Title: UXS3 – UDP-glucuronic acid decarboxylase 3, Arabidopsis thaliana

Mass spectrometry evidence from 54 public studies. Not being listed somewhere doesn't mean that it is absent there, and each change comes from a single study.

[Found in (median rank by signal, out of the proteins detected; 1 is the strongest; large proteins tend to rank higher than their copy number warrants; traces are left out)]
  leaf epidermis	#240 of 3700 (1 study)
  leaf epidermis (Arabidopsis thaliana with Fusarium graminearum)	#360 of 3600 (1 study)
  seed	#460 of 4600 (2 studies, 400 to 510)
  whole plant	#770 of 4600 (5 studies, 310 to 1800)
  root	#900 of 5700 (6 studies, 430 to 3400)
  seedling	#760 of 3900 (18 studies, middle half 480 to 1100)
  dry seed	#710 of 2800 (1 study)
  shoot	#1100 of 4400 (5 studies, 840 to 3700)
  leaf	#890 of 2900 (8 studies, middle half 800 to 1200)
  rosette	#1000 of 3100 (4 studies, 780 to 1800)
  seedling (Arabidopsis thaliana with Actinacidiphila bryophytorum)	#880 of 2400 (1 study)
  seedling (Arabidopsis thaliana with Actinacidiphila cocklensis)	#890 of 2400 (1 study)
  cultured cells	#1700 of 5100 (2 studies, 950 to 2500)
  cell suspension culture	#2600 of 4800 (1 study)

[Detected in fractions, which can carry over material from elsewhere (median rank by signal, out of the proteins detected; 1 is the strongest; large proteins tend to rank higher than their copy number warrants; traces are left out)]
  hypocotyl, cytosol	#92 of 2900 (1 study)
  cotyledon, soluble fraction	#200 of 1800 (1 study)
  root, plasma membrane	#890 of 4800 (1 study)
  seed, monosomes	#1300 of 5900 (1 study)
  cell suspension culture, soluble fraction	#1300 of 6000 (1 study)
  seed, polysomes	#1400 of 6400 (1 study)

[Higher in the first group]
  phosphate vs phosphite [Arabidopsis thaliana suspension cell cultures]: 1.6-fold (n=4)
  150 mM NaCl for 2 days vs untreated, in Col-0 [seedlings of Arabidopsis thaliana Col-0]: 1.7-fold (n=3)

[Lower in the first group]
  8 h high light vs normal light [leaves of 5-week-old Arabidopsis thaliana Col-0 plants]: 3.2-fold (n=4)

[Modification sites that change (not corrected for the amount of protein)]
  K177 ubiquitination (K-ε-GG) (Q9FIE8): dexamethasone (10 µM, 6 h, VND7 induction) vs mock, in VND7-VP16-GR line [10-day-old Arabidopsis thaliana seedlings]: quantified only in VND7 DEX (n=4)
  K233 ubiquitination (K-ε-GG) (Q9FIE8): dexamethasone (10 µM, 6 h, VND7 induction) vs mock, in VND7-VP16-GR line [10-day-old Arabidopsis thaliana seedlings]: 3.4-fold higher (n=4)
  K7 ubiquitination (K-ε-GG) (Q9FIE8): dexamethasone (10 µM, 6 h, VND7 induction) vs mock, in VND7-VP16-GR line [10-day-old Arabidopsis thaliana seedlings]: 2.2-fold higher (n=4)